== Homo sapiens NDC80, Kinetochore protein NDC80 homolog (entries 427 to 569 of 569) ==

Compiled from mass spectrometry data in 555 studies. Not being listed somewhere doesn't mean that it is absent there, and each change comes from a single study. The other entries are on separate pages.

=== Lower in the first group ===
• CD44 siRNA knockdown vs control, in human Hs578T breast cancer cells: 1.7-fold (n=3)
• RSL3 vs vehicle (DMSO), in human HT-1080 fibrosarcoma cells: 1.4-fold (n=3)
• PHD2 and GSTP1 double knockout vs control, in human HT29 colorectal cancer cells: 2.5-fold (n=3)
• ionizing radiation-induced senescence vs proliferating cells, in human hTERT RPE-1 retinal pigment epithelial cells: 6.5-fold (n=4)
• replicative senescent vs proliferative, in NP-40-insoluble fraction of human IMR90 lung fibroblasts: 2.2-fold (n=4)
• replicative senescent vs proliferative, both ATP-supplemented, in NP-40-insoluble fraction of human IMR90 lung fibroblasts: 2.3-fold (n=4)
• replicative senescent vs proliferative, in NP-40-soluble fraction of human IMR90 lung fibroblasts: 1.9-fold (n=4)
• replicative senescent vs proliferative, in total lysate of human IMR90 lung fibroblasts: 2.2-fold (n=4)
• Inflachromene (5 days) vs untreated, in proliferative early-passage human IMR90 lung fibroblasts: quantified only in untreated (n=3)
• serum starvation (0.01% FBS, 1 day) vs complete medium, in proliferative early-passage human IMR90 lung fibroblasts: 6.4-fold (n=3)
• hydrogen peroxide (2 h, lysed 24 h later) vs untreated, in proliferative early-passage human IMR90 lung fibroblasts: 2.5-fold (n=3)
• replicative senescence vs proliferative cells, in human IMR90 lung fibroblasts: 1.8-fold (n=4)
• induced hepatocytes vs iPSCs, both control, in induced hepatocytes differentiated from human iPSCs in culture vs human induced pluripotent stem cells: quantified only in iPSC control (n=5)
• Ngn2-induced neurons (18 days) vs hiPSCs, in human hiPSC-derived Ngn2-induced neurons vs human hiPSCs: 8.7-fold (n=2)
• day 4 vs day 0 of neuronal differentiation, in H9 human embryonic stem cells differentiating into induced neurons by NGN2 induction: 1.5-fold (n=2)
• day 6 vs day 0 of neuronal differentiation, in H9 human embryonic stem cells differentiating into induced neurons by NGN2 induction: 1.3-fold (n=2)
• day 8 vs day 0 of neuronal differentiation, in H9 human embryonic stem cells differentiating into induced neurons by NGN2 induction: 1.9-fold (n=2)
• day 10 vs day 0 of neuronal differentiation, in H9 human embryonic stem cells differentiating into induced neurons by NGN2 induction: 1.7-fold (n=2)
• day 12 vs day 0 of neuronal differentiation, in H9 human embryonic stem cells differentiating into induced neurons by NGN2 induction: 2-fold (n=2)
• day 7 of neuronal induction vs undifferentiated iPSCs, in human iPSC-derived cells carrying doxycycline-inducible NGN2, cultured feeder-free: 10-fold (n=3)
• day 14 of neuronal induction vs undifferentiated iPSCs, in human iPSC-derived cells carrying doxycycline-inducible NGN2, cultured feeder-free: 4.4-fold (n=3)
• day 60 vs day 5 of maturation, wild type, in human iPSC-derived cardiomyocytes: 3.2-fold (n=3)
• day 60 vs day 5 of maturation, cTnC D65A mutant, in human iPSC-derived cardiomyocytes: 3.1-fold (n=3)
• day 17 of differentiation vs day 0, in human induced pluripotent stem cells differentiated into keratinocytes in culture: 2.7-fold (n=5)
• day 7 of neuronal differentiation vs undifferentiated iPSCs, in human KOLF2.1J iPSCs differentiated into neurons in culture: 21-fold (n=5)
• day 14 of neuronal differentiation vs undifferentiated iPSCs, in human KOLF2.1J iPSCs differentiated into neurons in culture: quantified only in day 0 (n=5)
• day 21 of neuronal differentiation vs undifferentiated iPSCs, in human KOLF2.1J iPSCs differentiated into neurons in culture: 43-fold (n=5)
• day 28 of neuronal differentiation vs undifferentiated iPSCs, in human KOLF2.1J iPSCs differentiated into neurons in culture: quantified only in day 0 (n=5)
• day 5 vs day 0 of doxycycline-induced NGN3 differentiation, in human NGN3-inducible iPSC-derived neurons (NGN3m line) differentiated in culture: 5.5-fold (n=3)
• day 5 vs day 3 of doxycycline-induced NGN3 differentiation, in human NGN3-inducible iPSC-derived neurons (NGN3m line) differentiated in culture: 4.9-fold (n=3)
• day 4 of differentiation vs day 0 iPSCs, in human Ff-I01 iPSCs differentiated into hepatocyte-like cells in 2D culture: 2.9-fold (n=2)
• day 7 of differentiation vs day 0 iPSCs, in human Ff-I01 iPSCs differentiated into hepatocyte-like cells in 2D culture: 3.4-fold (n=3)
• day 9 of differentiation vs day 0 iPSCs, in human Ff-I01 iPSCs differentiated into hepatocyte-like cells in 2D culture: 2.5-fold (n=3)
• day 11 of differentiation vs day 0 iPSCs, in human Ff-I01 iPSCs differentiated into hepatocyte-like cells in 2D culture: 3.7-fold (n=3); this study has 3 more such comparisons
• apical-out suspension culture vs Matrigel culture, both in differentiation medium for 6 days, in human jejunal enteroids derived from adult stem cells: quantified only in Matrigel enteroids (n=4)
• CTL019 CAR-T cells (3 days) vs no CAR-T cells, non-targeting control, in human JeKo-1 mantle cell lymphoma cells with CRISPR activation: 1.6-fold (n=3)
• C646 (20 µM) vs DMSO, in human Jurkat T cells: quantified only in DMSO (n=3)
• pitavastatin (24 h) vs DMSO, in BRAF-inhibitor resistant cells, in human K029A melanoma cells: 1.7-fold (n=3)
• PMA vs untreated, in SNORD127-inactivated cells, in human K562 cells with SNORD127 gene inactivated: 2.6-fold (n=3)
• PMA vs untreated, in SNORD98-inactivated cells, in human K562 cells with SNORD98 gene inactivated: 2-fold (n=4)
• PMA vs untreated, in SNORD91A-inactivated cells, in human K562 cells with SNORD91A gene inactivated: 2.9-fold (n=4)
• differentiation day 1 (24 h) vs proliferating myoblasts (day -1), in immortalized human KM155C25 skeletal muscle satellite cells: 1.7-fold (n=3)
• differentiation day 2 (48 h) vs proliferating myoblasts (day -1), in immortalized human KM155C25 skeletal muscle satellite cells: 3.2-fold (n=3)
• differentiation day 3 (72 h) vs proliferating myoblasts (day -1), in immortalized human KM155C25 skeletal muscle satellite cells: 4-fold (n=3)
• differentiation day 4 (96 h) vs proliferating myoblasts (day -1), in immortalized human KM155C25 skeletal muscle satellite cells: 4.2-fold (n=3)
• 10 nM R1881 vs ethanol vehicle, in human LNCaP cells grown in charcoal-stripped serum medium: 5.2-fold (n=3)
• compound T (48 h) vs DMSO, in human LNCaP cells: 2.4-fold (n=3)
• FGF2 (24 h) vs control, in human MCF-7 breast cancer cells: 1.6-fold (n=3)
• FGF4 (24 h) vs control, in human MCF-7 breast cancer cells: 2.4-fold (n=3)
• STARD7 shRNA knockdown vs control shRNA, in human MCF7 breast cancer cells: quantified only in control (n=3)
• tamoxifen-resistant (TAMR) vs parental, both serum-starved and unstimulated, in human MCF7 breast cancer cells: 1.8-fold (n=3)
• IFNγ (250 U/ml, 48 h) vs untreated, in human MD55A3 melanoma cells: 14-fold (n=2)
• CD44 siRNA knockdown vs control, in human MDA-MB-231 breast cancer cells: 1.4-fold (n=3)
• palbociclib (7 days) vs DMSO, in serum-containing medium, in human MDA-MB-231 breast cancer cells: 3.8-fold (n=2)
• palbociclib (7 days) vs DMSO, serum-free medium for the last 24 h, in human MDA-MB-231 breast cancer cells: 3.7-fold (n=3)
• WEHI-092 (10 µM, 24 h) vs DMSO, in human MDA-MB-231 breast cancer cells: 1.6-fold (n=5)
• WEHI-092 (24 h) vs DMSO, in human MDA-MB-231 breast cancer cells: 1.6-fold (n=5)
• doxycycline-induced CTTN knockdown vs uninduced, in Mel-167 circulating melanoma tumor cell line with doxycycline-inducible CTTN shRNA: 2.9-fold (n=3)
• day 2 vs day 0 of adipogenic induction, no inhibitor, in human mesenchymal stem cells during induced adipogenic differentiation: 2.9-fold (n=3)
• JPH203 vs untreated, in human MIA PaCa-2 pancreatic cancer cells: 1.8-fold (n=3)
• palbociclib (24 h) vs DMSO, in human MM.1S multiple myeloma cells: 1.8-fold (n=2)
• YKL-06-102 (24 h) vs DMSO, in human MM.1S multiple myeloma cells: 1.6-fold (n=2)
• E14 (1 µM, 18 h) vs DMSO, in human MM.1S multiple myeloma cells: 1.9-fold (n=4)
• 100 nM crenolanib vs DMSO control, in human MOLM-14 acute myeloid leukemia cells: 1.7-fold (n=3)
• crenolanib plus HPI-1 combination vs DMSO control, in human MOLM-14 acute myeloid leukemia cells: 2-fold (n=3)
• day 10 vs day 1 of differentiation, without IGF1, in primary human myotubes differentiated in culture from skeletal muscle myoblasts in serum-free medium: 3.1-fold (n=4)
• IFN-γ (48 h) vs no IFN-γ, both with negative control siRNA, in human NCI-H1944 lung adenocarcinoma cells: 1.3-fold (n=3)
• IFN-γ (48 h) vs no IFN-γ, both with PTP4A1 siRNA, in human NCI-H1944 lung adenocarcinoma cells: 1.6-fold (n=3)
• doxycycline-induced CDS2 knockout vs DMSO vehicle, in human OMM2.5 uveal melanoma cells expressing Cas9 with a doxycycline-inducible CDS2 sgRNA: 3-fold (n=3)
• MEK inhibitor (72 h) vs DMSO, in human high-grade serous ovarian cancer cells: 1.8-fold (n=3)
• RMC-7977 (24 h) vs DMSO, in human PANC-1 pancreatic cancer cells: 1.6-fold (n=3)
• RMC-7977 (168 h) vs DMSO, in human PANC-1 pancreatic cancer cells: 1.8-fold (n=3)
• sotorasib (5 days) vs DMSO, in human pancreatic ductal adenocarcinoma cells: 1.6-fold (n=3)
• day 59 duct-like organoids vs day 13 pancreatic progenitors, in pancreatic cells differentiated in vitro from human embryonic stem cell line HUES8: 2.7-fold (n=3)
• 5 uM brequinar (24 h) vs DMSO, in human PaTu-8902 pancreatic cancer cells: 1.3-fold (n=3)
• 500 nM brequinar (7 days) vs DMSO, in human PaTu-8902 pancreatic cancer cells: 1.4-fold (n=3)
• 5 uM brequinar (7 days) vs DMSO, in human PaTu-8902 pancreatic cancer cells: 1.6-fold (n=3)
• 5 uM brequinar (24 h) vs DMSO, in human PaTu-8988T pancreatic cancer cells: 1.6-fold (n=3)
• compound T (48 h) vs DMSO, in human PC3 cells: 3.1-fold (n=3)
• β-boswellic acid (50 µM, 48 h) vs untreated, in human PC-3 prostate cancer cells: 1.9-fold (n=3)
• doxycycline-induced EWSR1-FLI1 knockdown vs untreated, in human POE Ewing sarcoma cells with doxycycline-inducible EWSR1-FLI1 shRNA: 1.6-fold (n=3)
• day 3 vs day 0 of neuronal induction, 2D culture, in human ReNcell neural stem cells differentiated into neurons: 4.5-fold (n=2)
• day 8 vs day 0 of neuronal induction, 2D culture, in human ReNcell neural stem cells differentiated into neurons: 8.2-fold (n=2)
• day 18 vs day 0 of neuronal induction, 2D culture, in human ReNcell neural stem cells differentiated into neurons: 3.1-fold (n=2)
• day 3 vs day 0 of neuronal induction, 3D culture, in human ReNcell neural stem cells differentiated into neurons: 1.9-fold (n=2); this study has 2 more such comparisons
• retinoic acid (7 days) vs vehicle, in human SH-SY5Y neuroblastoma cells: quantified only in vehicle 7 d (n=3)
• FT671 vs DMSO, undifferentiated, in human SH-SY5Y neuroblastoma cells: 1.8-fold (n=3)
• retinoic acid in 10% FBS for 6 days vs undifferentiated, in human SH-SY5Y neuroblastoma cells: 1.5-fold (n=3)
• retinoic acid then retinoic acid plus TPA in 10% FBS for 6 days vs undifferentiated, in human SH-SY5Y neuroblastoma cells: 3.1-fold (n=3)
• differentiation for 10 days vs undifferentiated, wild type, in human SH-SY5Y neuroblastoma cells: 12-fold (n=3)
• FB23-2 (8 µM, 24 h) vs DMSO, in patient-derived SU-DIPGXIII diffuse midline glioma cells: quantified only in DMSO control (n=3)
• hypoxia vs normoxia, both at pH 6.4, in human SW1222 colorectal cancer cells: 2.5-fold (n=3)
• acidic pH 6.4 vs pH 7.4, both in hypoxia, in human SW1222 colorectal cancer cells: 2.3-fold (n=3)
• SW620 vs SW480 cells, in human SW620 colorectal adenocarcinoma cells vs human SW480 colorectal adenocarcinoma cells: 1.6-fold (n=3)
• day 60 vs day 40, in intact dorsal forebrain-enriched telencephalic organoids grown from human H9 embryonic stem cells: 1.6-fold (n=3)
• day 90 vs day 60, in intact dorsal forebrain-enriched telencephalic organoids grown from human H9 embryonic stem cells: 1.4-fold (n=3)
• Semliki Forest virus infection vs mock, in human THP-1 cells: 1.8-fold (n=4)
• Nutlin-3a (24 h) vs DMSO, in parental cells, in human U2OS osteosarcoma cells: 2.4-fold (n=10)
• Nutlin-3a (24 h) vs DMSO, in RFX7 knock-out cells, in human U2OS osteosarcoma cells: 2.9-fold (n=10)
• DON vs untreated, in human U937 promonocytic cells: 1.3-fold (n=3)
• DON plus prostratin vs untreated, in human U937 promonocytic cells: 1.4-fold (n=3)
• laminar shear stress vs static, in human umbilical vein endothelial cells (HUVEC) cultured under flow or static conditions: 2-fold (n=4)
• oscillatory shear stress vs static, in human umbilical vein endothelial cells (HUVEC) cultured under flow or static conditions: 2.3-fold (n=4)
• 1 nM R1881 for 14 h vs DMSO, in human VCaP prostate cancer cells after 2 days in hormone-deprived medium: 1.6-fold (n=3)
• 1 nM R1881 for 28 h vs DMSO, in human VCaP prostate cancer cells after 2 days in hormone-deprived medium: 1.8-fold (n=3)
• 100 mM ethanol for 48 h vs untreated, in human VL-17A cells (HepG2 derivative overexpressing alcohol dehydrogenase and CYP2E1): 2.1-fold (n=5)
• TA shRNA knockdown vs no knockdown, both with doxycycline for 9 days, in human WaGa Merkel cell carcinoma cells: quantified only in control (n=3)
• etoposide-resistant WERI-ETOR vs parental WERI-RB1, in human WERI-RB1 retinoblastoma cells: 1.9-fold (n=5)

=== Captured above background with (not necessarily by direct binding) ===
• organic solvent extraction of cross-linked nucleic acid-protein complexes vs total cell lysate, in human 293T cells: 3.6-fold (n=3)
• G3BP1-APEX vs NES-APEX pull-down, both with DMSO and arsenate stress, in streptavidin pull-downs of APEX-biotinylated proteins from tetracycline-induced human U2OS cells under sodium arsenate stress: 2.1-fold (n=3)

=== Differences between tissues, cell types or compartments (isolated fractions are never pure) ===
• isolated cerebral vessels vs bulk cortical tissue, in cortical brain tissue of healthy adult humans: 5.1-fold higher (n=4)
• fibroblasts vs iPSCs, in Homo sapiens: 1.4-fold lower (n=3)
• foreskin fibroblasts vs H9 embryonic stem cells, in Homo sapiens: 1.5-fold lower (n=3)
• immortalized HCMEC/D3 cells vs primary HBMVEC, in Homo sapiens: 1.9-fold higher (n=3)
• HepG2 cells vs PH5CH hepatocytes, in Homo sapiens: 12-fold lower (n=3)
• HT-29 cells vs iPSCs, in Homo sapiens: 1.4-fold lower (n=3)
• HUVECs vs iPSCs, in Homo sapiens: 4.8-fold lower (n=3)
• 100,000 g pellet vs 10,000 g pellet, in extracellular vesicles from conditioned medium of human Jurkat cells: 8.8-fold higher (n=3)
• KURAMOCHI vs NIHOVCAR3 cells, in Homo sapiens: 2.4-fold lower (n=6)
• hSYN1::dTomato+ neurons vs SOX2::EGFP+ progenitors at day 40, in Homo sapiens: 4.3-fold lower (n=3)
• hSYN1::dTomato+ neurons vs SOX2::EGFP+ progenitors at day 60, in Homo sapiens: 3.4-fold lower (n=3)
• hSYN1::dTomato+ neurons vs SOX2::EGFP+ progenitors at day 90, in Homo sapiens: 3.6-fold lower (n=3)
• hSYN1::dTomato+ neurons vs SOX2::EGFP+ progenitors at day 120, in Homo sapiens: 3.8-fold lower (n=3)
• RKO cells vs iPSCs, in Homo sapiens: 1.3-fold lower (n=3)

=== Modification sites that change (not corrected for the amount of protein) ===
• S15 phosphorylation (O14777): 10% serum (10 min) vs untreated, in human cardiac myocytes (HCM) in culture: 3-fold lower (n=4)
• S5 phosphorylation (O14777): 30 min anti-IgM stimulation vs unstimulated, both with DMSO solvent, in human BL-2 Burkitt lymphoma cells: 1.9-fold higher (n=2)
• S5 phosphorylation (O14777): vvDD-IL2 vaccinia virus infection vs mock, in human PANC-1 pancreatic carcinoma cells: 1.9-fold lower (n=4)
• S5 phosphorylation (O14777): DYRK1A(WT)-SFB overexpression vs parental, in human RPE-1 retinal pigment epithelial cells: 2.8-fold lower (n=4)
• S5 phosphorylation (O14777): kinase-dead DYRK1A(K188R)-SFB vs wild-type DYRK1A-SFB overexpression, in human RPE-1 retinal pigment epithelial cells: 3-fold higher (n=4)
• S55 phosphorylation (O14777): glucagon vs vehicle, in human hepatocellular carcinoma cells, phosphopeptide-enriched: 3.7-fold higher (n=4)
• S55 phosphorylation (O14777): USP7 inhibitor (2 h) vs untreated, in human retinal pigment epithelial cells: 3-fold higher (n=3)
• S55 phosphorylation (O14777): USP7 inhibitor (4 h) vs untreated, in human retinal pigment epithelial cells: 6-fold higher (n=2)
• S55 phosphorylation (O14777): okadaic acid vs untreated, in human retinal pigment epithelial cells: 6.1-fold higher (n=3)
• S62 phosphorylation (O14777): Salmonella infection for 2 h vs 30 min, in human HCT116 cells: 2.3-fold lower (n=3)
• S69 phosphorylation (O14777): 10% serum (10 min) vs untreated, in human HaCaT cells: 1.7-fold higher (n=4)
• S76 phosphorylation (O14777): DYRK1B-SFB overexpression (doxycycline, 36 h) vs DYRK1B control line, in human RPE1 epithelial cells: 1.6-fold lower (n=2)
• S77 phosphorylation (O14777): 10% serum (10 min) vs untreated, in human BT-474 cells: 12-fold lower (n=4)
• S77 phosphorylation (O14777): 10% serum (10 min) vs untreated, in human MIA PaCa-2 cells: 22-fold lower (n=4)
• S77 phosphorylation (O14777): 10% serum (10 min) vs untreated, in human ML-1 cells: 1.7-fold higher (n=4)
• S77 phosphorylation (O14777): cisplatin for 24 h vs untreated, V5 control cells, in human OVCAR5 ovarian cancer cells: 5.4-fold lower (n=4)
• S77 phosphorylation (O14777): cisplatin for 24 h vs untreated, V5-CT45 cells, in human OVCAR5 ovarian cancer cells: 12-fold lower (n=4)
• Y458 phosphorylation (O14777): imatinib vs untreated in K562, in human K562 chronic myeloid leukemia cells and their imatinib-resistant derivative ImR: 2.3-fold lower (n=4)
• Y458 phosphotyrosine (O14777): ETC-159 (56 h) vs vehicle, in orthotopic xenograft tumours of human HPAF-II pancreatic cancer cells in NSG mice: 3.2-fold lower (n=5)